# Protein VCF1 (VCF1), Homo sapiens [Q969W3]

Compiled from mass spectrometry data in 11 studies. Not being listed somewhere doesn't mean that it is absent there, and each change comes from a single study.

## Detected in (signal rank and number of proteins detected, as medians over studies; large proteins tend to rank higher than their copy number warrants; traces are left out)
U2OS cells [rank 5800 of 8700 (1 study)]

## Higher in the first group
TGS1 knockdown vs control shRNA — human acute myeloid leukaemia cells — 1.6x (n=3)
late basophilic stage vs proerythroblast/early basophilic stage — FACS-sorted erythroid cells from in vitro differentiation of human CD34+ hematopoietic stem and progenitor cells — 1.6x (n=4)
polychromatophilic stage vs late basophilic stage — FACS-sorted erythroid cells from in vitro differentiation of human CD34+ hematopoietic stem and progenitor cells — 2.2x (n=4)
orthochromatic stage vs polychromatophilic stage — FACS-sorted erythroid cells from in vitro differentiation of human CD34+ hematopoietic stem and progenitor cells — 2.2x (n=4)
CB039 (24 h) vs DMSO — human HCT-116 colon cancer cells — 1.8x (n=4)
CB093 (24 h) vs DMSO — human HCT-116 colon cancer cells — 1.6x (n=4)
indisulam (24 h) vs DMSO — human HCT116 cells — 1.8x (n=6)

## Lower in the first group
iPSC 201B7 vs parental dermal fibroblasts — human induced pluripotent stem cells 201B7 vs human dermal fibroblasts HDF1388 in culture — quantified only in Fibroblasts (n=3)
PRLX-93936 (500 nM, 10 h) vs DMSO — human PANC-1 pancreatic cancer cells — 1.6x (n=3)

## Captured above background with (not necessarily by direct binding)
HA-tagged VCP pull-down vs empty-vector control pull-down, mock-infected — anti-HA pull-downs from human Huh7.5 hepatoma cells — quantified only in VCP mock (n=5)
GFP-VCF1 WT pull-down (doxycycline) vs uninduced control pull-down, RIPA buffer — anti-GFP pull-downs from human U2OS Flp-In T-REx cells with doxycycline-inducible GFP-VCF1 — 12x (n=4)

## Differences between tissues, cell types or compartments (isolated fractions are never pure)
nucleus vs cytosol, resting cells — Homo sapiens CD4+ T cells — 1.8x higher (n=3)

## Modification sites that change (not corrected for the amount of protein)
S21 phosphorylation (Q969W3): orthochromatic stage vs polychromatophilic stage — FACS-sorted erythroid cells from in vitro differentiation of human CD34+ hematopoietic stem and progenitor cells — 2.7x higher (n=4)
S21 phosphorylation (Q969W3): USP7 inhibitor (4 h) vs untreated — human retinal pigment epithelial cells — 1.4x lower (n=2)